## ZEAMMB73_Zm00001d014341 – Peroxidase in Zea mays

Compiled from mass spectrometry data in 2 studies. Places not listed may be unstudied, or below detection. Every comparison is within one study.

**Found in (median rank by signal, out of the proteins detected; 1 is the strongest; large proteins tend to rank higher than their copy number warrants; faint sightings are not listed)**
- leaf (Zea mays with Bipolaris maydis); rank 410 of 680 (1 study)
- leaf; rank 980 of 1700 (1 study)

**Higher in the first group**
- leaves of drought-sensitive popcorn inbred line L61 (Zea mays var. everta); water stress vs well-watered: 2× (n=3)